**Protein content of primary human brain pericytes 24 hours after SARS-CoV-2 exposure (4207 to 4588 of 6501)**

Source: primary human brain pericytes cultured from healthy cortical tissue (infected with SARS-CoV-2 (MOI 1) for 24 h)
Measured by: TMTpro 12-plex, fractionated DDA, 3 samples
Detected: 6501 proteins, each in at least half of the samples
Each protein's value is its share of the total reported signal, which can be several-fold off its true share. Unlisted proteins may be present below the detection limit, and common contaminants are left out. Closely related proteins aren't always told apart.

| Gene | Share (ppm) |
| --- | --- |
| LIN7A | 16 |
| CFH | 16 |
| ZNG1B | 16 |
| NCBP3 | 16 |
| CEP295 | 16 |
| AGO2 | 16 |
| MAK16 | 16 |
| STRIP1 | 16 |
| DPY19L1 | 16 |
| MRPL51 | 16 |
| MMTAG2 | 16 |
| NAT14 | 16 |
| PNKP | 16 |
| NUF2 | 16 |
| SLC12A2 | 16 |
| MTG1 | 16 |
| PEX5 | 16 |
| RNF25 | 16 |
| MED15 | 16 |
| HTT | 16 |
| IBA57 | 16 |
| PEX19 | 16 |
| PNPLA2 | 16 |
| FGD4 | 16 |
| VPS36 | 16 |
| C2orf49 | 16 |
| SLC43A3 | 16 |
| MYL6B | 16 |
| ERI3 | 16 |
| SMARCAD1 | 16 |
| HACD2 | 16 |
| COX20 | 16 |
| MLYCD | 16 |
| GNPNAT1 | 15 |
| MOXD1 | 15 |
| PSD3 | 15 |
| RAB22A | 15 |
| DMAP1 | 15 |
| MEAK7 | 15 |
| TLR7 | 15 |
| ZNF787 | 15 |
| TBC1D2B | 15 |
| NOL12 | 15 |
| OSBPL5 | 15 |
| BTAF1 | 15 |
| TTC38 | 15 |
| TSC1 | 15 |
| FSAF1 | 15 |
| CBR4 | 15 |
| XIAP | 15 |
| INPP1 | 15 |
| VPS53 | 15 |
| DGUOK | 15 |
| TRAPPC11 | 15 |
| FIBP | 15 |
| TRIM4 | 15 |
| NDE1 | 15 |
| CWF19L1 | 15 |
| RRP36 | 15 |
| ATG9A | 15 |
| MEAF6 | 15 |
| HIKESHI | 15 |
| PRIM2 | 15 |
| MTCH1 | 15 |
| SPECC1 | 15 |
| USP16 | 15 |
| AKT2 | 15 |
| HMGN5 | 15 |
| DCTD | 15 |
| GTPBP10 | 15 |
| WDHD1 | 15 |
| JAGN1 | 15 |
| POLR2J | 15 |
| TBC1D20 | 15 |
| TNIP1 | 15 |
| PTPN2 | 15 |
| TSC2 | 15 |
| C2CD5 | 15 |
| CDK2AP1 | 15 |
| COL23A1 | 15 |
| WIZ | 15 |
| ARHGEF10 | 15 |
| PITPNC1 | 15 |
| RANBP9 | 15 |
| HIRA | 15 |
| MRM1 | 15 |
| MSH3 | 15 |
| IDUA | 15 |
| RCHY1 | 15 |
| RMND1 | 15 |
| RETREG2 | 15 |
| TP53RK | 15 |
| CCNK | 15 |
| DEGS1 | 15 |
| REEP3 | 15 |
| TRAPPC4 | 15 |
| UBE2Q1 | 15 |
| GCFC2 | 15 |
| ATE1 | 15 |
| PDZD11 | 15 |
| SLC27A1 | 15 |
| DCBLD2 | 15 |
| MAGED1 | 15 |
| SLC38A10 | 15 |
| TNRC6A | 15 |
| GTF3C3 | 15 |
| DAP | 15 |
| TMEM63A | 15 |
| SOAT1 | 15 |
| QNG1 | 15 |
| GNE | 15 |
| GSPT2 | 15 |
| CTPS2 | 15 |
| WDR74 | 15 |
| TMUB1 | 15 |
| SOS1 | 15 |
| MRPL57 | 15 |
| VASN | 15 |
| BRD3 | 15 |
| PPP2CB | 15 |
| ARID2 | 15 |
| MBLAC2 | 15 |
| CHD2 | 15 |
| EXOSC8 | 15 |
| INTS9 | 14 |
| RBM34 | 14 |
| CDC123 | 14 |
| SDC4 | 14 |
| MCM3AP | 14 |
| URB1 | 14 |
| TRAFD1 | 14 |
| TRRAP | 14 |
| SLC4A7 | 14 |
| EFNA5 | 14 |
| HLTF | 14 |
| BTN2A1 | 14 |
| GTF2H4 | 14 |
| ARHGAP12 | 14 |
| EI24 | 14 |
| CREG1 | 14 |
| HRAS | 14 |
| TBC1D8B | 14 |
| TTC13 | 14 |
| WDR89 | 14 |
| CLASP2 | 14 |
| ARHGAP24 | 14 |
| CLN5 | 14 |
| PSEN1 | 14 |
| HSPBP1 | 14 |
| SRSF8 | 14 |
| VPS50 | 14 |
| LRSAM1 | 14 |
| INTS7 | 14 |
| DOCK10 | 14 |
| PTDSS1 | 14 |
| FASTKD2 | 14 |
| POLR3A | 14 |
| LRRC41 | 14 |
| EMC3 | 14 |
| MGAT4B | 14 |
| PHF23 | 14 |
| TIMM17B | 14 |
| AGPAT2 | 14 |
| CASP6 | 14 |
| UBXN8 | 14 |
| C1QTNF1 | 14 |
| CCNDBP1 | 14 |
| LRP10 | 14 |
| DCTN5 | 14 |
| PTPN9 | 14 |
| PLEKHM2 | 14 |
| TRAPPC9 | 14 |
| HAX1 | 14 |
| IKZF3 | 14 |
| MAPRE3 | 14 |
| COMMD5 | 14 |
| CPQ | 14 |
| ABCB6 | 14 |
| RPP40 | 14 |
| DPM3 | 14 |
| TIMP2 | 14 |
| PIK3CG | 14 |
| FRG1 | 14 |
| NEK1 | 14 |
| TRMT61B | 14 |
| RFC1 | 14 |
| INTS6 | 14 |
| YIF1B | 14 |
| NHSL3 | 14 |
| SLC67A1 | 14 |
| RRAGA | 14 |
| BCAS3 | 14 |
| RICTOR | 14 |
| LAS1L | 14 |
| CDK2 | 14 |
| OSMR | 14 |
| GTF2B | 14 |
| IMPA2 | 14 |
| UPF3B | 14 |
| PSME4 | 14 |
| ZNF836 | 14 |
| VPS39 | 14 |
| NDUFA3 | 14 |
| NEK7 | 14 |
| DCAF16 | 14 |
| NDUFAF7 | 14 |
| MGRN1 | 14 |
| SLC35D1 | 14 |
| FAM91A1 | 14 |
| WDR13 | 14 |
| ALG13 | 14 |
| PEX3 | 14 |
| CCDC167 | 14 |
| ZBTB8OS | 14 |
| LDAH | 14 |
| ARID1B | 14 |
| MTSS2 | 14 |
| NUBPL | 14 |
| NMNAT1 | 14 |
| TBCC | 14 |
| CRYBG3 | 14 |
| EMG1 | 14 |
| SESTD1 | 14 |
| CIP2A | 14 |
| VPS13A | 14 |
| YEATS4 | 14 |
| FADS3 | 14 |
| TOE1 | 13 |
| GATB | 13 |
| SLC16A7 | 13 |
| USP54 | 13 |
| RNF167 | 13 |
| POLG | 13 |
| EHMT1 | 13 |
| FAM210B | 13 |
| HLA-DRA | 13 |
| FCHSD1 | 13 |
| MAP2K3 | 13 |
| NISCH | 13 |
| NKTR | 13 |
| B4GAT1 | 13 |
| TAB2 | 13 |
| PKP3 | 13 |
| TMEM97 | 13 |
| GALK2 | 13 |
| SOWAHC | 13 |
| CEP290 | 13 |
| C2CD2 | 13 |
| PAPLN | 13 |
| DNAAF10 | 13 |
| IFT74 | 13 |
| TPRG1L | 13 |
| FAM76A | 13 |
| FAM118B | 13 |
| LGALS8 | 13 |
| PHKG2 | 13 |
| ARAP1 | 13 |
| ANKRD44 | 13 |
| TNFRSF21 | 13 |
| BUD23 | 13 |
| PTRHD1 | 13 |
| BMP1 | 13 |
| TVP23C | 13 |
| RSRC1 | 13 |
| OSBPL3 | 13 |
| C1GALT1C1 | 13 |
| EHMT2 | 13 |
| PDF | 13 |
| WDR24 | 13 |
| THOC6 | 13 |
| ITM2B | 13 |
| GCAT | 13 |
| TRUB1 | 13 |
| RBMS2 | 13 |
| NAA16 | 13 |
| SIGMAR1 | 13 |
| NEMP1 | 13 |
| ZFX | 13 |
| STK25 | 13 |
| WIPI2 | 13 |
| STARD7 | 13 |
| GLIPR1 | 13 |
| NAA20 | 13 |
| SAP130 | 13 |
| KRAS | 13 |
| DNAJB14 | 13 |
| TRAPPC13 | 13 |
| TERF2 | 13 |
| TRAPPC6B | 13 |
| POLR1D | 13 |
| BLOC1S4 | 13 |
| SMARCD3 | 13 |
| TIMM22 | 13 |
| C1orf21 | 13 |
| STX3 | 13 |
| TNPO2 | 13 |
| LANCL2 | 13 |
| TANK | 13 |
| TTC21B | 13 |
| FBXO38 | 13 |
| TRIM33 | 13 |
| PLPP1 | 13 |
| SLC39A10 | 13 |
| SDR39U1 | 13 |
| SUOX | 13 |
| ITFG1 | 13 |
| MED20 | 13 |
| NLE1 | 13 |
| CCDC186 | 13 |
| PVR | 13 |
| EEFSEC | 13 |
| EXOSC3 | 13 |
| CDKN2C | 13 |
| KIF3B | 13 |
| RABGGTA | 13 |
| GATC | 13 |
| ZNF579 | 13 |
| BCL7C | 13 |
| TRAPPC1 | 12 |
| SPOUT1 | 12 |
| SNRNP27 | 12 |
| INTS11 | 12 |
| TAX1BP3 | 12 |
| ATP5MF | 12 |
| ARL8A | 12 |
| DUSP12 | 12 |
| DHX38 | 12 |
| DDX51 | 12 |
| USP25 | 12 |
| FNBP1 | 12 |
| DDX55 | 12 |
| PRPF39 | 12 |
| MLH1 | 12 |
| SCYL3 | 12 |
| TXNDC15 | 12 |
| DLGAP5 | 12 |
| MZT2B | 12 |
| TSEN34 | 12 |
| LRRC8E | 12 |
| BTD | 12 |
| INTS2 | 12 |
| UVRAG | 12 |
| KIAA1217 | 12 |
| ZFP36L2 | 12 |
| DCLK3 | 12 |
| LSM14B | 12 |
| RRM2B | 12 |
| ORC2 | 12 |
| DNAJC21 | 12 |
| C17orf75 | 12 |
| RHBDD2 | 12 |
| PPP1R11 | 12 |
| CIZ1 | 12 |
| RAC3 | 12 |
| NDUFA1 | 12 |
| SRMS | 12 |
| RASAL2 | 12 |
| SERINC1 | 12 |
| HDDC3 | 12 |
| CAPN7 | 12 |
| TBC1D4 | 12 |
| FOXK2 | 12 |
| CEPT1 | 12 |
| PXK | 12 |
| MVD | 12 |
| MID1IP1 | 12 |
| MYEF2 | 12 |
| NSD3 | 12 |
| METAP1D | 12 |
| HAUS3 | 12 |
| GNPTG | 12 |
| WDR45 | 12 |
| MRPL54 | 12 |
| ZNF346 | 12 |
| PLA2G15 | 12 |
| ARHGAP22 | 12 |
| BORCS6 | 12 |
| PRXL2B | 12 |
| ELP3 | 12 |
| UNK | 12 |
| CXorf38 | 12 |
| RPTOR | 12 |